Title: Free amino acids in the urine of Dahl salt-sensitive rats

Urinary free amino acids and related amines were quantified by targeted LC-MS/MS in Dahl salt-sensitive rats, an inbred model in which a high-salt diet drives hypertension. The animals are non-transgenic littermates of a transgenic line overexpressing fumarase, a TCA cycle enzyme. They were 13 weeks old and came from a study of rats on a 0.4% NaCl diet or switched to 4% NaCl for a week, without the diet being specified for these samples.

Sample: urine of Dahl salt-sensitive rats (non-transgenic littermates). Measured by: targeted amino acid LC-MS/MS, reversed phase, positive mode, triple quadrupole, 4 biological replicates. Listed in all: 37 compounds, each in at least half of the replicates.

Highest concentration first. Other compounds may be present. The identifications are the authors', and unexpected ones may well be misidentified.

Taurine
Glycine
Threonine
3-Methylhistidine
Glutamine
beta-Alanine
Ethanolamine
Alanine
Methionine
Serine
Proline
1-Methylhistidine
Arginine
Leucine
Asparagine
Valine
Glutamic acid
Tyrosine
Phenylalanine
4-Aminobutyric acid
Isoleucine
Histidine
Citrulline
Phosphoethanolamine
Aspartic acid
Hydroxyproline
Tryptophan
3-Aminoisobutyric acid
Sarcosine
Cystine
allo-Isoleucine
2-Aminobutyric acid
2-Aminoadipic acid
Cystathionine
Lysine
Ornithine
Hydroxylysine; detected in 2 of 4

Taurine dwarfs every other amino acid, consistent with the kidney's role in regulating the body's taurine pool by excreting the excess. 3-Methylhistidine and 1-methylhistidine rank fairly high; these are not reused for protein synthesis and reflect muscle protein turnover and dietary intake.